ASN1, Asparagine synthetase [glutamine-hydrolyzing] 1 in Arabidopsis thaliana [P49078]

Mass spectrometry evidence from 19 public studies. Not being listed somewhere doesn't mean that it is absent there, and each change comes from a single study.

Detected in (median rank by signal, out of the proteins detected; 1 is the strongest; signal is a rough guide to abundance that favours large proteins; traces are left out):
* seed | rank 920 of 7800 (1 study)
* dry seed | rank 650 of 2800 (1 study)
* whole plant | rank 1100 of 4800 (2 studies, 820 to 1300)
* shoot | rank 1500 of 4800 (2 studies, 950 to 2000)
* seedling | rank 2500 of 5400 (7 studies, 330 to 2800)
* root | rank 2400 of 4800 (1 study)

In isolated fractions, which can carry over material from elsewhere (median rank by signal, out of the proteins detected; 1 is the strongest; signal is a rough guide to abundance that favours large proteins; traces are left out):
* seed, polysomes | rank 990 of 5300 (1 study)
* seed, monosomes | rank 1400 of 6300 (1 study)

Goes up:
* cold (5 °C, 7 days) in the dark vs 20 °C at standard light, both with dexamethasone, in leaves of hydroponically grown Arabidopsis thaliana plants carrying dexamethasone-inducible HvCKX2 (DEX:CKX): 3.4×
* 300 mM mannitol vs control, 24 h, in roots of Arabidopsis thaliana Col-0 seedlings: 3.2× (n=4)
* ctu2 mutant vs wild type, in roots of 15-day-old Arabidopsis thaliana seedlings: 2.2× (n=6)
* imbibed (48 h) vs after-ripened seeds, monosomal fraction, in seeds of Arabidopsis thaliana accession Cvi-0: 3.1× (n=3)
* Cvi-0 vs Col-0, imbibed seeds, monosomal fraction, in seeds of Arabidopsis thaliana accession Cvi-0 vs seeds of Arabidopsis thaliana accession Col-0: quantified only in Cvi IM mono (n=3)
* Cvi-0 vs Col-0, imbibed seeds, polysomal fraction, in seeds of Arabidopsis thaliana accession Cvi-0 vs seeds of Arabidopsis thaliana accession Col-0: 28× (n=3)
* gun1-101 clpc1 double mutant (20 days) vs wild type (11 days), in seedlings of Arabidopsis thaliana Col-0: 4.3× (n=3)
* var1-1 mutant vs wild type, under cold stress at 12 °C, in whole Arabidopsis thaliana plants: quantified only in var1 cold (n=3)
* carbon starvation vs control with carbon, in Arabidopsis thaliana Col-0 plants: 10× (n=4)
* carbon starvation vs control with carbon, in atg5 knockout, in Arabidopsis thaliana plants: 10× (n=4)
* carbon starvation vs control with carbon, in atg7 knockout, in Arabidopsis thaliana plants: 18× (n=4)
* carbon starvation vs control with carbon, in atg8 nine-gene mutant, in Arabidopsis thaliana plants: 14× (n=4)

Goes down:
* cold (5 °C, 7 days) at low light vs 20 °C at standard light, both with dexamethasone, in leaves of hydroponically grown Arabidopsis thaliana Col-0 wild-type plants: 3×
* imbibed (48 h) vs after-ripened seeds, monosomal fraction, in seeds of Arabidopsis thaliana accession Col-0: quantified only in Col AR mono (n=3)
* imbibed (48 h) vs freshly harvested seeds, polysomal fraction, in seeds of Arabidopsis thaliana accession Col-0: 16× (n=3)
* 24 h white light vs 0 h (etiolated), in whole seedlings of Arabidopsis thaliana Col-0 grown 3 days in the dark: 1.9× (n=3)
* rof1 rof2 double mutant vs wild type, both at 22 °C, in rof1 rof2 double mutant Arabidopsis thaliana seedlings vs wild-type Arabidopsis thaliana seedlings: 12× (n=3)
* rof1 rof2 double mutant vs wild type, both after heat acclimation at 37 °C, in rof1 rof2 double mutant Arabidopsis thaliana seedlings vs wild-type Arabidopsis thaliana seedlings: 6.3× (n=3)
* proUBQ10::sfGFP-MfnG (OMY-producing) vs wild type, in shoots of 14-day-old Arabidopsis thaliana seedlings grown on MS Gelzan plates: 5.1× (n=3)
* nitrogen starvation vs control with nitrogen, in Arabidopsis thaliana Col-0 plants: quantified only in control (n=4)
* nitrogen starvation vs control with nitrogen, in atg5 knockout, in Arabidopsis thaliana plants: quantified only in atg5 control (n=4)
* nitrogen starvation vs control with nitrogen, in atg7 knockout, in Arabidopsis thaliana plants: quantified only in atg7 control (n=4)
* nitrogen starvation vs control with nitrogen, in atg8 nine-gene mutant, in Arabidopsis thaliana plants: 16× (n=4)

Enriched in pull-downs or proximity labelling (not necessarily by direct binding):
* AHA-labelled click enrichment vs no-AHA control, in click-enriched newly synthesized proteins from Arabidopsis thaliana seedlings: 3× (n=4)
* RGA-TurboID pull-down vs GFP-TurboID control, in streptavidin pull-downs from Arabidopsis thaliana seedlings expressing RGA-TurboID vs streptavidin pull-downs from Arabidopsis thaliana seedlings expressing GFP-TurboID: 3.7× (n=3)